Proteus mirabilis pagP – Lipid A acyltransferase PagP

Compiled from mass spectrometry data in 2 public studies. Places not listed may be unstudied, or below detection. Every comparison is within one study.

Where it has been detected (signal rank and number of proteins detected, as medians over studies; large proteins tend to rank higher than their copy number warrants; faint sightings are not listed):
  cultured cells: no. 1000 of 1700 (1 study)
  biofilm (Proteus mirabilis with Escherichia coli): no. 2300 of 5300 (1 study)
  biofilm (Proteus mirabilis with Escherichia coli with Enterococcus faecalis): no. 2400 of 5700 (1 study)
  biofilm (Proteus mirabilis with Enterococcus faecalis): no. 2300 of 5000 (1 study)